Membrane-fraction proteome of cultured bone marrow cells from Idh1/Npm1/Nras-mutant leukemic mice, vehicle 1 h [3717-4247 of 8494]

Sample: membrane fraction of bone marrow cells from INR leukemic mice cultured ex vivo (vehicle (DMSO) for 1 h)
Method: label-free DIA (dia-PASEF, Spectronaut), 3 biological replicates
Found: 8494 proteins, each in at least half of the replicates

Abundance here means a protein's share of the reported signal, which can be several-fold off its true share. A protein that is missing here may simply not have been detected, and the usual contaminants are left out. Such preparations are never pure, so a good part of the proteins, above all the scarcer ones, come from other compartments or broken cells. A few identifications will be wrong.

3717. Nrdc; 29 ppm
3718. Pfdn1; 29 ppm
3719. Gmpr2; 29 ppm
3720. Glrx2; 29 ppm
3721. Hhatl; 29 ppm
3722. Sap30bp; 29 ppm
3723. Ppp2r5a; 29 ppm
3724. Gdi1; 29 ppm
3725. Emg1; 29 ppm
3726. Ncoa5; 29 ppm
3727. Gne; 29 ppm
3728. Ubr2; 29 ppm
3729. Pdlim1; 28 ppm
3730. Swap70; 28 ppm
3731. Cdkal1; 28 ppm
3732. Kif20a; 28 ppm
3733. Sun1; 28 ppm
3734. Tstd3; 28 ppm
3735. Baz1a; 28 ppm
3736. Pusl1; 28 ppm
3737. Znf326; 28 ppm
3738. Ppp2r1b; 28 ppm
3739. Rpl37a; 28 ppm
3740. Adk; 28 ppm
3741. Ttc1; 28 ppm
3742. Hmbs; 28 ppm
3743. Smap; 28 ppm
3744. Phf8; 28 ppm
3745. Plxnd1; 28 ppm
3746. Ube2v1; 28 ppm
3747. Mrps12; 28 ppm
3748. Rprd2; 28 ppm
3749. Stat2; 28 ppm
3750. Aurkaip1; 28 ppm
3751. Rpp40; 28 ppm
3752. Ints5; 28 ppm
3753. Exoc6; 28 ppm
3754. Rbfa; 28 ppm
3755. Suz12; 28 ppm
3756. Nt5c3a; 28 ppm
3757. Arid3a; 28 ppm
3758. Rhof; 28 ppm
3759. Tfip11; 28 ppm
3760. Metap1; 28 ppm
3761. Mef2c; 28 ppm
3762. D17h6s53e; 28 ppm
3763. Hexim2; 28 ppm
3764. Sypl2; 28 ppm
3765. Eogt; 28 ppm
3766. Snrnp27; 28 ppm
3767. Ncoa6; 28 ppm
3768. Ubxn6; 28 ppm
3769. Tbc1d22a; 28 ppm
3770. Daam1; 28 ppm
3771. Mrrf; 28 ppm
3772. Ube4a; 28 ppm
3773. Tmtc3; 28 ppm
3774. Gpr141; 28 ppm
3775. Lrrfip2; 28 ppm
3776. Cwc22; 28 ppm
3777. Snx8; 28 ppm
3778. Dock5; 28 ppm
3779. Foxk1; 28 ppm
3780. Dym; 28 ppm
3781. Ncbp2; 28 ppm
3782. Golm1; 28 ppm
3783. Aspscr1; 28 ppm
3784. Guf1; 28 ppm
3785. H2ac21; 28 ppm
3786. Slfn9; 28 ppm
3787. Paxbp1; 28 ppm
3788. Qrich1; 28 ppm
3789. Helb; 28 ppm
3790. Tmf1; 28 ppm
3791. Parn; 28 ppm
3792. Glb1l; 28 ppm
3793. Grk6; 28 ppm
3794. Morc2a; 27 ppm
3795. Fam91a1; 27 ppm
3796. Bag5; 27 ppm
3797. Brd1; 27 ppm
3798. Abcb6; 27 ppm
3799. Ppan; 27 ppm
3800. Prc1; 27 ppm
3801. Prim2; 27 ppm
3802. Padi4; 27 ppm
3803. Ppil4; 27 ppm
3804. Yif1a; 27 ppm
3805. Trmu; 27 ppm
3806. Las1l; 27 ppm
3807. Sbno1; 27 ppm
3808. Plpp6; 27 ppm
3809. Plxna1; 27 ppm
3810. Qtrt1; 27 ppm
3811. Slc29a3; 27 ppm
3812. Virma; 27 ppm
3813. Qrsl1; 27 ppm
3814. Nop14; 27 ppm
3815. Mon1b; 27 ppm
3816. Dennd4b; 27 ppm
3817. Cnot6l; 27 ppm
3818. Pigb; 27 ppm
3819. Glul; 27 ppm
3820. Cdc42se2; 27 ppm
3821. Tmem209; 27 ppm
3822. Zranb2; 27 ppm
3823. Mettl3; 27 ppm
3824. Wnk1; 27 ppm
3825. Lbp; 27 ppm
3826. Ccz1; 27 ppm
3827. Cep162; 27 ppm
3828. Stk38; 27 ppm
3829. Ythdc1; 27 ppm
3830. Tmem97; 27 ppm
3831. Plekhf2; 27 ppm
3832. Imp4; 27 ppm
3833. Cdc42se1; 27 ppm
3834. Nefl; 27 ppm
3835. Washc3; 27 ppm
3836. Tppp3; 27 ppm
3837. Slc35a1; 27 ppm
3838. Angel2; 27 ppm
3839. B4galt5; 27 ppm
3840. Dnajc2; 27 ppm
3841. Bbc3; 27 ppm
3842. Pus10; 27 ppm
3843. Borcs6; 27 ppm
3844. Pigw; 27 ppm
3845. Uba6; 27 ppm
3846. Med14; 27 ppm
3847. Ints8; 27 ppm
3848. Commd5; 27 ppm
3849. Wbp2; 27 ppm
3850. Raf1; 27 ppm
3851. Srgap2; 27 ppm
3852. Brox; 27 ppm
3853. Ppp6c; 27 ppm
3854. Cep55; 27 ppm
3855. Phf2; 27 ppm
3856. UPF0235 protein C15orf40 homolog (Q9CRC3); 27 ppm
3857. Dmap1; 26 ppm
3858. Cdk13; 26 ppm
3859. Rhbdd1; 26 ppm
3860. Thop1; 26 ppm
3861. Rassf1; 26 ppm
3862. Gga2; 26 ppm
3863. Rufy3; 26 ppm
3864. Usp15; 26 ppm
3865. Zc3h18; 26 ppm
3866. Tbc1d5; 26 ppm
3867. Mad2l1; 26 ppm
3868. Rnf185; 26 ppm
3869. Ldlrap1; 26 ppm
3870. Lrp12; 26 ppm
3871. Med20; 26 ppm
3872. Hspbp1; 26 ppm
3873. Stfa1; 26 ppm
3874. Akap13; 26 ppm
3875. Krr1; 26 ppm
3876. Tspan31; 26 ppm
3877. Gnl3; 26 ppm
3878. Fundc1; 26 ppm
3879. Gmppb; 26 ppm
3880. Lmna; 26 ppm
3881. Gigyf2; 26 ppm
3882. Cdk8; 26 ppm
3883. Tmem59; 26 ppm
3884. Ctnna1; 26 ppm
3885. Itm2c; 26 ppm
3886. Meaf6; 26 ppm
3887. Bmp2k; 26 ppm
3888. TMEM229B; 26 ppm
3889. Rel; 26 ppm
3890. Timm17a; 26 ppm
3891. Fcrla; 26 ppm
3892. Dennd4c; 26 ppm
3893. Clec4d; 26 ppm
3894. Bckdhb; 26 ppm
3895. Tmem135; 26 ppm
3896. Vcpip1; 26 ppm
3897. Taf9; 26 ppm
3898. Ehmt2; 26 ppm
3899. Sec24a; 26 ppm
3900. Nol8; 26 ppm
3901. Gbp4; 26 ppm
3902. Abhd14a; 26 ppm
3903. Alkbh5; 26 ppm
3904. Atf7; 26 ppm
3905. Pomgnt2; 26 ppm
3906. Gnl2; 26 ppm
3907. Usf2; 26 ppm
3908. Calcrl; 26 ppm
3909. Ccdc124; 26 ppm
3910. Stxbp6; 26 ppm
3911. Rrm2; 26 ppm
3912. Hmgb3; 26 ppm
3913. Urb1; 26 ppm
3914. Nudt13; 26 ppm
3915. Cnnm4; 26 ppm
3916. Cd9; 26 ppm
3917. B3glct; 26 ppm
3918. Leo1; 26 ppm
3919. Slc7a8; 26 ppm
3920. Wdr77; 26 ppm
3921. Mcee; 26 ppm
3922. Irgm2; 26 ppm
3923. Gbf1; 26 ppm
3924. Zdhhc21; 26 ppm
3925. Iqsec1; 26 ppm
3926. Sdad1; 26 ppm
3927. Atpaf1; 26 ppm
3928. Ceacam1; 26 ppm
3929. Rrp1; 26 ppm
3930. Slc9a6; 26 ppm
3931. Ptgir; 25 ppm
3932. Ovca2; 25 ppm
3933. Slc25a46; 25 ppm
3934. Tlr8; 25 ppm
3935. Amacr; 25 ppm
3936. Siae; 25 ppm
3937. Syf2; 25 ppm
3938. P2ry10; 25 ppm
3939. Aldh16a1; 25 ppm
3940. Nufip2; 25 ppm
3941. Il17ra; 25 ppm
3942. Retnlg; 25 ppm
3943. Nup35; 25 ppm
3944. Xrcc6; 25 ppm
3945. Dido1; 25 ppm
3946. Mtnd4; 25 ppm
3947. Mthfs; 25 ppm
3948. Dag1; 25 ppm
3949. Smarcd3; 25 ppm
3950. Rasgrp2; 25 ppm
3951. Cfdp1; 25 ppm
3952. Slc30a1; 25 ppm
3953. Ccdc88c; 25 ppm
3954. Cacna2d1; 25 ppm
3955. Gsk3b; 25 ppm
3956. Tdg; 25 ppm
3957. Bst1; 25 ppm
3958. Ep400; 25 ppm
3959. Nelfb; 25 ppm
3960. Smim20; 25 ppm
3961. Abhd15; 25 ppm
3962. Itgb5; 25 ppm
3963. Cnst; 25 ppm
3964. Mindy1; 25 ppm
3965. Armcx3; 25 ppm
3966. Git1; 25 ppm
3967. Vps18; 25 ppm
3968. Entpd7; 25 ppm
3969. Isoc1; 25 ppm
3970. Akt1; 25 ppm
3971. Sft2d2; 25 ppm
3972. Seh1l; 25 ppm
3973. Ndufaf6; 25 ppm
3974. Nfic; 25 ppm
3975. Far2; 25 ppm
3976. Ddx28; 25 ppm
3977. Rce1; 25 ppm
3978. Ddx51; 25 ppm
3979. Tnni2; 25 ppm
3980. Trmt5; 25 ppm
3981. Acp3; 25 ppm
3982. Ptms; 25 ppm
3983. Hdhd2; 25 ppm
3984. Mog; 25 ppm
3985. Mospd1; 25 ppm
3986. Polr1b; 25 ppm
3987. Zfyve27; 25 ppm
3988. Ppip5k2; 25 ppm
3989. Tmub1; 25 ppm
3990. Asrgl1; 25 ppm
3991. Npepl1; 25 ppm
3992. Fn3krp; 25 ppm
3993. Wiz; 25 ppm
3994. Ppme1; 25 ppm
3995. Fkrp; 25 ppm
3996. Nhlrc2; 25 ppm
3997. Itpa; 25 ppm
3998. Ak4; 25 ppm
3999. Cops5; 25 ppm
4000. Eea1; 25 ppm
4001. Mrm1; 25 ppm
4002. Wdr91; 25 ppm
4003. Leng1; 25 ppm
4004. Ndrg3; 25 ppm
4005. Ogfr; 25 ppm
4006. Pigx; 25 ppm
4007. Tmem186; 25 ppm
4008. Cdk4; 25 ppm
4009. Mettl16; 25 ppm
4010. Apaf1; 25 ppm
4011. Fam222b; 25 ppm
4012. Npl; 25 ppm
4013. Ube2a; 25 ppm
4014. Igbp1; 25 ppm
4015. Lzic; 25 ppm
4016. Gbe1; 25 ppm
4017. Cetn2; 25 ppm
4018. Chaf1b; 25 ppm
4019. Dpy19l3; 25 ppm
4020. Pxylp1; 25 ppm
4021. Ckap5; 25 ppm
4022. Cwc27; 25 ppm
4023. Nepro; 25 ppm
4024. Pxmp4; 25 ppm
4025. Kdelr1; 25 ppm
4026. Nfyb; 25 ppm
4027. Qsox2; 24 ppm
4028. Arhgap18; 24 ppm
4029. Gmeb2; 24 ppm
4030. Slc38a1; 24 ppm
4031. Pbdc1; 24 ppm
4032. Vps51; 24 ppm
4033. Mak16; 24 ppm
4034. Sp2; 24 ppm
4035. Tmem259; 24 ppm
4036. Slc9a8; 24 ppm
4037. Rad23a; 24 ppm
4038. Pdk2; 24 ppm
4039. Ppm1h; 24 ppm
4040. Romo1; 24 ppm
4041. Camlg; 24 ppm
4042. Suox; 24 ppm
4043. Bcl7c; 24 ppm
4044. Hdac3; 24 ppm
4045. Vamp4; 24 ppm
4046. Nxt1; 24 ppm
4047. Fkbp7; 24 ppm
4048. Nelfcd; 24 ppm
4049. Aatf; 24 ppm
4050. Pkn2; 24 ppm
4051. Ntmt1; 24 ppm
4052. Pars2; 24 ppm
4053. Ext2; 24 ppm
4054. Acat2; 24 ppm
4055. Aida; 24 ppm
4056. Phrf1; 24 ppm
4057. Mocs3; 24 ppm
4058. Nol10; 24 ppm
4059. Nisch; 24 ppm
4060. Enpp4; 24 ppm
4061. Gcfc2; 24 ppm
4062. Abhd17b; 24 ppm
4063. Mef2d; 24 ppm
4064. Arfgap3; 24 ppm
4065. Sclt1; 24 ppm
4066. Mark2; 24 ppm
4067. Ncoa3; 24 ppm
4068. Khdc4; 24 ppm
4069. Ccm2; 24 ppm
4070. Trmt6; 24 ppm
4071. Ints7; 24 ppm
4072. Rida; 24 ppm
4073. Ranbp9; 24 ppm
4074. Zc3h13; 24 ppm
4075. Ppp2r2a; 24 ppm
4076. Tdp1; 24 ppm
4077. Ddx49; 24 ppm
4078. Psmg1; 24 ppm
4079. Surf6; 24 ppm
4080. Rassf4; 24 ppm
4081. Txlna; 24 ppm
4082. Txndc9; 24 ppm
4083. Nedd4l; 24 ppm
4084. Mrps18a; 24 ppm
4085. Mrpl30; 24 ppm
4086. Gclm; 24 ppm
4087. Pum1; 24 ppm
4088. Irf9; 24 ppm
4089. Map4k1; 24 ppm
4090. Leng8; 24 ppm
4091. Gpc1; 24 ppm
4092. Gmfb; 24 ppm
4093. Kif22; 24 ppm
4094. Mettl9; 24 ppm
4095. Mrpl51; 24 ppm
4096. Faf1; 23 ppm
4097. Fam210a; 23 ppm
4098. Rbm47; 23 ppm
4099. Eif2b4; 23 ppm
4100. Csnk2a2; 23 ppm
4101. Mrpl48; 23 ppm
4102. Pik3cg; 23 ppm
4103. Commd8; 23 ppm
4104. Rbm42; 23 ppm
4105. Ralbp1; 23 ppm
4106. Hint3; 23 ppm
4107. Amdhd2; 23 ppm
4108. Slc11a2; 23 ppm
4109. Mau2; 23 ppm
4110. Uvrag; 23 ppm
4111. Nudt3; 23 ppm
4112. Gcc2; 23 ppm
4113. Bin3; 23 ppm
4114. Myd88; 23 ppm
4115. Atrx; 23 ppm
4116. Emilin1; 23 ppm
4117. Lrrc14; 23 ppm
4118. Cul4b; 23 ppm
4119. Tmem260; 23 ppm
4120. COA4; 23 ppm
4121. Mblac2; 23 ppm
4122. Fnbp4; 23 ppm
4123. Bnip3l; 23 ppm
4124. Fam76b; 23 ppm
4125. Eif1ad; 23 ppm
4126. Phyh; 23 ppm
4127. Cops6; 23 ppm
4128. Atp13a3; 23 ppm
4129. Pinx1; 23 ppm
4130. Ddx41; 23 ppm
4131. Alkbh7; 23 ppm
4132. B4galt3; 23 ppm
4133. Osbpl1a; 23 ppm
4134. Gpd1; 23 ppm
4135. Vps28; 23 ppm
4136. Zfyve19; 23 ppm
4137. Ube2d1; 23 ppm
4138. Tgoln1; 23 ppm
4139. Med16; 23 ppm
4140. Bltp2; 23 ppm
4141. Vps4a; 23 ppm
4142. Rap2a; 23 ppm
4143. Rnf2; 23 ppm
4144. Nck1; 23 ppm
4145. Ints6; 23 ppm
4146. Slc25a32; 23 ppm
4147. Gnptg; 23 ppm
4148. Eif2b5; 23 ppm
4149. Ccdc88b; 23 ppm
4150. Tubb6; 23 ppm
4151. Sbno2; 23 ppm
4152. Atpaf2; 23 ppm
4153. Ado; 23 ppm
4154. Morf4l2; 23 ppm
4155. Pdlim7; 23 ppm
4156. Eppk1; 23 ppm
4157. Htatsf1; 23 ppm
4158. Bacc1; 23 ppm
4159. Srbd1; 23 ppm
4160. Cdk5; 23 ppm
4161. Mgp; 23 ppm
4162. Bag3; 23 ppm
4163. Yeats4; 23 ppm
4164. Ppm1d; 23 ppm
4165. Polr1c; 23 ppm
4166. Epm2aip1; 23 ppm
4167. Lrrc8a; 23 ppm
4168. Rxrb; 23 ppm
4169. Glt8d1; 23 ppm
4170. Itprid2; 23 ppm
4171. Lsm1; 23 ppm
4172. Oasl2; 23 ppm
4173. St6galnac4; 23 ppm
4174. Nfkb2; 23 ppm
4175. Aldh7a1; 23 ppm
4176. Map4k4; 23 ppm
4177. Ttc27; 23 ppm
4178. Mta1; 23 ppm
4179. Gatb; 23 ppm
4180. Fkbp11; 23 ppm
4181. Pet117; 23 ppm
4182. Arhgap27; 22 ppm
4183. Pip4k2b; 22 ppm
4184. Trmt11; 22 ppm
4185. Wwp2; 22 ppm
4186. Mycbp; 22 ppm
4187. Avl9; 22 ppm
4188. Osgep; 22 ppm
4189. Nol6; 22 ppm
4190. Bdh1; 22 ppm
4191. Pex13; 22 ppm
4192. Spg7; 22 ppm
4193. Pan3; 22 ppm
4194. Commd4; 22 ppm
4195. Tle4; 22 ppm
4196. Fxr2; 22 ppm
4197. Psph; 22 ppm
4198. Myo9b; 22 ppm
4199. Ric8a; 22 ppm
4200. Tmem175; 22 ppm
4201. C1galt1; 22 ppm
4202. Gtf2e1; 22 ppm
4203. Ttll12; 22 ppm
4204. Prkar2b; 22 ppm
4205. Kdm2a; 22 ppm
4206. Rap1gap2; 22 ppm
4207. Larp4b; 22 ppm
4208. Spns3; 22 ppm
4209. Nrf1; 22 ppm
4210. Stap1; 22 ppm
4211. Pepd; 22 ppm
4212. Pi4k2b; 22 ppm
4213. Ptgr2; 22 ppm
4214. Pou2f1; 22 ppm
4215. Syap1; 22 ppm
4216. Sphk2; 22 ppm
4217. Bombesin receptor-activated protein C6orf89 homolog (Q99KU6); 22 ppm
4218. Clcn4; 22 ppm
4219. Prr14; 22 ppm
4220. Gss; 22 ppm
4221. Mag; 22 ppm
4222. Nedd8; 22 ppm
4223. Tp53; 22 ppm
4224. Chd8; 22 ppm
4225. Cdk19; 22 ppm
4226. Get4; 22 ppm
4227. Pnpla6; 22 ppm
4228. Ubxn7; 22 ppm
4229. Lgals8; 22 ppm
4230. Noc4l; 22 ppm
4231. P3h1; 22 ppm
4232. Polr1a; 22 ppm
4233. Rfx1; 22 ppm
4234. Dok2; 22 ppm
4235. Lxn; 22 ppm
4236. Uncharacterized protein KIAA1143 homolog (Q8K039); 22 ppm
4237. Nol11; 22 ppm
4238. Rabif; 22 ppm
4239. Ctps1; 22 ppm
4240. Spen; 22 ppm
4241. Rock2; 22 ppm
4242. Sfn; 22 ppm
4243. Tbc1d13; 22 ppm
4244. Wipi2; 22 ppm
4245. Rnase6; 22 ppm
4246. Pvalb; 22 ppm
4247. Abhd17a; 22 ppm